**Xenopus tropicalis A0A6I8PNH6 – Dynein cytoplasmic 1 heavy chain 1**

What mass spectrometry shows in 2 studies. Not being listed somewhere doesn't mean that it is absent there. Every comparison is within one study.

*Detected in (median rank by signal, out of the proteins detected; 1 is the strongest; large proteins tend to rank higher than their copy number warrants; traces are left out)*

- toe tip with claw	rank 190 of 2100 (1 study)
- toe tip	rank 260 of 2300 (1 study)
- back skin	rank 250 of 2100 (1 study)

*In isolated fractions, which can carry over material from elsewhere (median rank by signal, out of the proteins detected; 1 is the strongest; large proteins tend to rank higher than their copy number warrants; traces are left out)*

- skin, stratum corneum	rank 38 of 1200 (1 study)